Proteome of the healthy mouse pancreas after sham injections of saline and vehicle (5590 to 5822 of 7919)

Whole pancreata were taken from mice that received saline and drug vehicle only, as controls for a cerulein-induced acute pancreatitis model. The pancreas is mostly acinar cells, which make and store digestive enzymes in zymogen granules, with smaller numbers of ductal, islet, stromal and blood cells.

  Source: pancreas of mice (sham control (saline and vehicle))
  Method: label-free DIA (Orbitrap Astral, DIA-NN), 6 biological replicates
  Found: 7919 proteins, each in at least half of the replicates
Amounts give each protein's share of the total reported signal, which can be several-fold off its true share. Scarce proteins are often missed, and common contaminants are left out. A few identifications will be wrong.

Riok1 [Q922Q2]: 1.8 ppm; Fbxw8 [Q8BIA4]: 1.8 ppm; Tsen54 [Q8C2A2]: 1.8 ppm; Ndufaf7 [Q9CWG8]: 1.8 ppm; Ifih1 [Q8R5F7]: 1.8 ppm; Cul7 [Q8VE73]: 1.8 ppm; Polr1d [P97304]: 1.8 ppm; Ovca2 [Q9D7E3]: 1.8 ppm; Rbbp6 [P97868]: 1.8 ppm; Noxa1 [Q8CJ00]: 1.8 ppm, seen in 5 of 6; Irak3 [Q8K4B2]: 1.8 ppm; Toe1 [Q9D2E2]: 1.8 ppm; Ndc1 [Q8VCB1]: 1.8 ppm; Lipa [Q9Z0M5]: 1.8 ppm; Rab13 [Q9DD03]: 1.8 ppm; Rcor1 [Q8CFE3]: 1.8 ppm; Cd2bp2 [Q9CWK3]: 1.8 ppm; Limd2 [Q8BGB5]: 1.8 ppm; Rnf7 [Q9WTZ1]: 1.8 ppm; Soat1 [Q61263]: 1.8 ppm; Lyve1 [Q8BHC0]: 1.8 ppm; Plekho2 [Q8K124]: 1.8 ppm; Crp [P14847]: 1.8 ppm; Fbxo7 [Q3U7U3]: 1.8 ppm; Cdc42bpa [Q3UU96]: 1.8 ppm; Nckipsd [Q9ESJ4]: 1.8 ppm; Ccdc97 [Q9DBT3]: 1.8 ppm.
Gucy1b1 [O54865]: 1.8 ppm; Setd6 [Q9CWY3]: 1.8 ppm; Tmem126b [Q9D1R1]: 1.8 ppm; Qrsl1 [Q9CZN8]: 1.8 ppm; Map7d1 [A2AJI0]: 1.8 ppm; Dus2 [Q9D7B1]: 1.8 ppm; Trim65 [Q8BFW4]: 1.8 ppm; Cdc40 [Q9DC48]: 1.8 ppm; Ints6 [Q6PCM2]: 1.8 ppm; Wdr74 [Q8VCG3]: 1.8 ppm; Dph5 [Q9CWQ0]: 1.8 ppm; Utp11 [Q9CZJ1]: 1.8 ppm; Nudt18 [Q3U2V3]: 1.8 ppm; Plod3 [Q9R0E1]: 1.8 ppm; Kcnk1 [O08581]: 1.8 ppm; Chchd5 [Q9CQP3]: 1.8 ppm; Plscr1 [Q9JJ00]: 1.8 ppm; Leo1 [Q5XJE5]: 1.8 ppm; Ankrd22 [Q9D3J5]: 1.8 ppm; Acox3 [Q9EPL9]: 1.8 ppm; Brsk2 [Q69Z98]: 1.8 ppm; Rfc3 [Q8R323]: 1.8 ppm; Cln6 [Q3U466]: 1.8 ppm; Gtf2a1 [Q99PM3]: 1.8 ppm; Iglc1 [A0A0G2JE99]: 1.8 ppm; Myo1g [Q5SUA5]: 1.8 ppm, seen in 4 of 6; Wdr45b [Q9CR39]: 1.8 ppm.
P4ha1 [Q60715]: 1.8 ppm; Prkar2b [P31324]: 1.8 ppm; Pdcd2 [P46718]: 1.8 ppm; Amfr [Q9R049]: 1.8 ppm; Ltbp4 [Q8K4G1]: 1.8 ppm; Tgtp2/Tgtp1 [Q3T9E4]: 1.7 ppm; Aig1 [Q9D8B1]: 1.7 ppm; Ube2a [Q9Z255]: 1.7 ppm; Pla2g15 [Q8VEB4]: 1.7 ppm; Ncbp2as2 [A0A0J9YTR2]: 1.7 ppm; Cradd [O88843]: 1.7 ppm; Nfatc1 [O88942]: 1.7 ppm; Eml1 [Q05BC3]: 1.7 ppm; Champ1 [Q8K327]: 1.7 ppm; Zfand1 [Q8BFR6]: 1.7 ppm; Cnksr3 [Q8BMA3]: 1.7 ppm; Dipk2a [Q3USZ8]: 1.7 ppm; Sgpp1 [Q9JI99]: 1.7 ppm; Polr2i [P60898]: 1.7 ppm; Wars2 [Q9CYK1]: 1.7 ppm; Mb [P04247]: 1.7 ppm; Cadm4 [Q8R464]: 1.7 ppm; Hgsnat [Q3UDW8]: 1.7 ppm; Marcksl1 [P28667]: 1.7 ppm; Pgm5 [Q8BZF8]: 1.7 ppm; Mrpl20 [Q9CQL4]: 1.7 ppm; Ncdn [Q9Z0E0]: 1.7 ppm.
Fgfr1 [P16092]: 1.7 ppm; Antxr2 [Q6DFX2]: 1.7 ppm; Cldnd1 [Q9CQX5]: 1.7 ppm; Dbr1 [Q923B1]: 1.7 ppm; Adck1 [Q9D0L4]: 1.7 ppm; Cdkn2aip [Q8BI72]: 1.7 ppm; Gap43 [P06837]: 1.7 ppm; Ints8 [Q80V86]: 1.7 ppm; Creb1 [Q01147]: 1.7 ppm; Elp6 [Q8BK75]: 1.7 ppm; Abhd13 [Q80UX8]: 1.7 ppm; Ap4m1 [Q9JKC7]: 1.7 ppm; Zyg11b [Q3UFS0]: 1.7 ppm; Nt5dc3 [Q3UHB1]: 1.7 ppm; Rpap2 [Q8VC34]: 1.7 ppm; Riok2 [Q9CQS5]: 1.7 ppm; Mtfr1 [Q99MB2]: 1.7 ppm; Tmem209 [Q8BRG8]: 1.7 ppm; Npl [Q9DCJ9]: 1.7 ppm; Adck5 [Q80V03]: 1.7 ppm; Med4 [Q9CQA5]: 1.7 ppm; Plekhg3 [Q4VAC9]: 1.7 ppm; Proc [P33587]: 1.7 ppm; Ankib1 [Q6ZPS6]: 1.7 ppm; Cdk17 [Q8K0D0]: 1.7 ppm; Ccnk [O88874]: 1.7 ppm; Kit [P05532]: 1.7 ppm.
Igkv5-39 [A0A075B5M7]: 1.7 ppm; Gtf2e1 [Q9D0D5]: 1.7 ppm; Uqcc3 [Q8K2T4]: 1.7 ppm; Smc4 [Q8CG47]: 1.7 ppm, seen in 5 of 6; Prnp [P04925]: 1.7 ppm; Phldb2 [Q8K1N2]: 1.7 ppm; Ig kappa chain V-III region PC 2880/PC 1229 (P01654): 1.7 ppm, seen in 5 of 6; Herpud2 [Q9JJC9]: 1.7 ppm; Tango6 [Q8C3S2]: 1.7 ppm; Nadsyn1 [Q711T7]: 1.7 ppm; Carnmt1 [Q80UY1]: 1.7 ppm; Ranbp9 [P69566]: 1.7 ppm; C1rl [Q3UZ09]: 1.7 ppm; Tlcd4 [Q8CGF5]: 1.7 ppm; Gpm6a [P35802]: 1.7 ppm; Cyb5d2 [Q5SSH8]: 1.7 ppm; D3Ertd751e [Q8BGN2]: 1.7 ppm; Tpmt [O55060]: 1.7 ppm; Txnl4a [P83877]: 1.6 ppm; Sh3yl1 [O08641]: 1.6 ppm; C2 [P21180]: 1.6 ppm; Sft2d3 [Q9CSV6]: 1.6 ppm; Ints5 [Q8CHT3]: 1.6 ppm; Pfkfb4 [Q6DTY7]: 1.6 ppm; Orai2 [Q8BH10]: 1.6 ppm; Efnb1 [P52795]: 1.6 ppm; Slc25a19 [Q9DAM5]: 1.6 ppm.
mt-Nd2 [P03893]: 1.6 ppm; Uckl1 [Q91YL3]: 1.6 ppm; Gbp3 [Q61107]: 1.6 ppm; Bcl2 [P10417]: 1.6 ppm; Dlg3 [P70175]: 1.6 ppm; Plpp7 [Q91WB2]: 1.6 ppm; Lipt2 [Q9D009]: 1.6 ppm; Me3 [Q8BMF3]: 1.6 ppm; Rexo4 [Q6PAQ4]: 1.6 ppm; Hpf1 [Q8CFE2]: 1.6 ppm; Mtx3 [D3YTP3]: 1.6 ppm; Emb [P21995]: 1.6 ppm, seen in 3 of 6; Pacs2 [Q3V3Q7]: 1.6 ppm; Atxn3 [Q9CVD2]: 1.6 ppm; Lsm1 [Q8VC85]: 1.6 ppm, seen in 5 of 6; Mkln1 [O89050]: 1.6 ppm; Serpini1 [O35684]: 1.6 ppm; Clip2 [Q9Z0H8]: 1.6 ppm; Gtpbp8 [Q9CY28]: 1.6 ppm; Phf10 [Q9D8M7]: 1.6 ppm; Ppp1r13l [Q5I1X5]: 1.6 ppm; Foxp1 [P58462]: 1.6 ppm; Dbn1 [Q9QXS6]: 1.6 ppm; Nfkbib [Q60778]: 1.6 ppm; Ctc1 [Q5SUQ9]: 1.6 ppm; Aatf [Q9JKX4]: 1.6 ppm; Phactr4 [Q501J7]: 1.6 ppm.
Ptprk [P35822]: 1.6 ppm; Zfp869 [Q9DC47]: 1.6 ppm; Pltp [P55065]: 1.6 ppm; Glt1d1 [A4FUP9]: 1.6 ppm; Evi5 [P97366]: 1.6 ppm; Calcoco1 [Q8CGU1]: 1.6 ppm; Sorl1 [O88307]: 1.6 ppm; Gde1 [Q9JL56]: 1.6 ppm; Gtf3c6 [Q9D8P7]: 1.6 ppm; Pbx1 [P41778]: 1.6 ppm; Pphln1 [Q8K2H1]: 1.6 ppm; Frmd8 [Q3UFK8]: 1.6 ppm; Col7a1 [Q63870]: 1.6 ppm; Map3k2 [Q61083]: 1.6 ppm; Ifit1 [Q64282]: 1.6 ppm, seen in 5 of 6; Smox [Q99K82]: 1.6 ppm; Enpep [P16406]: 1.6 ppm; Mnat1 [P51949]: 1.6 ppm; Mdc1 [Q5PSV9]: 1.6 ppm; Pten [O08586]: 1.6 ppm; Ugt1a6 [Q64435]: 1.6 ppm; Morf4l1 [P60762]: 1.6 ppm; Gdpd5 [Q640M6]: 1.6 ppm; Pde4a [O89084]: 1.6 ppm; Dpy19l1 [A6X919]: 1.5 ppm; Kng2 [Q6S9I3]: 1.5 ppm; Vps72 [Q62481]: 1.5 ppm.
Srek1 [Q8BZX4]: 1.5 ppm; Tmem35a [Q9D328]: 1.5 ppm; Ogfod1 [Q3U0K8]: 1.5 ppm; Arhgap45 [Q3TBD2]: 1.5 ppm; Traf2 [P39429]: 1.5 ppm; Cdk7 [Q03147]: 1.5 ppm; Otud7b [B2RUR8]: 1.5 ppm; Timmdc1 [Q8BUY5]: 1.5 ppm; Kiaa0319l [Q8K135]: 1.5 ppm; Mre11 [Q61216]: 1.5 ppm; Polr3e [Q9CZT4]: 1.5 ppm; Tep1 [P97499]: 1.5 ppm; Gucy1a2 [F8VQK3]: 1.5 ppm; Cfhr1 [Q61406]: 1.5 ppm; Sbno1 [Q689Z5]: 1.5 ppm; Btaf1 [E9QAE3]: 1.5 ppm; Chp1 [P61022]: 1.5 ppm; Dixdc1 [Q80Y83]: 1.5 ppm; Acyp2 [P56375]: 1.5 ppm; Tax1bp1 [Q3UKC1]: 1.5 ppm; Tubgcp2 [Q921G8]: 1.5 ppm; Abcc4 [E9Q236]: 1.5 ppm; Dcaf5 [Q80T85]: 1.5 ppm; Entpd5 [Q9WUZ9]: 1.5 ppm; Phf11 [A6H5X4]: 1.5 ppm, seen in 5 of 6; Rabepk [Q8VCH5]: 1.5 ppm; Hmgcs1 [Q8JZK9]: 1.5 ppm.
Homer1 [Q9Z2Y3]: 1.5 ppm; Sestd1 [Q80UK0]: 1.5 ppm; Ube2j2 [Q6P073]: 1.5 ppm; Keap1 [Q9Z2X8]: 1.5 ppm; Anapc2 [Q8BZQ7]: 1.5 ppm; Setd1b [Q8CFT2]: 1.5 ppm; Cybb [Q61093]: 1.5 ppm; Rps6kb2 [Q9Z1M4]: 1.5 ppm; Bscl2 [Q9Z2E9]: 1.5 ppm; Msh2 [P43247]: 1.5 ppm; Pcolce [Q61398]: 1.5 ppm; Zbtb20 [Q8K0L9]: 1.5 ppm; Igkv1-135 [A0A0B4J1H7]: 1.5 ppm, seen in 4 of 6; Klhl22 [Q99JN2]: 1.5 ppm; Plbd1 [Q8VCI0]: 1.5 ppm; Elac1 [Q8VEB6]: 1.5 ppm; UPF0449 protein C19orf25 homolog (Q9D7E4): 1.5 ppm.